# Chlorocebus sabaeus DSTN Destrin, actin depolymerizing factor

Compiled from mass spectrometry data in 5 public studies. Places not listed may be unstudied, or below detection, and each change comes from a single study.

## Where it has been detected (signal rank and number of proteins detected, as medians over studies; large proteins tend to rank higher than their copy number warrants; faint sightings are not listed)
COS-7 cells [no. 900 of 7900 (1 study)]
Vero E6 cells [no. 890 of 5100 (2 studies, 770 to 1000)]
Vero E6 cells (Chlorocebus sabaeus with Severe acute respiratory syndrome coronavirus 2) [no. 910 of 4300 (4 studies, 740 to 1300)]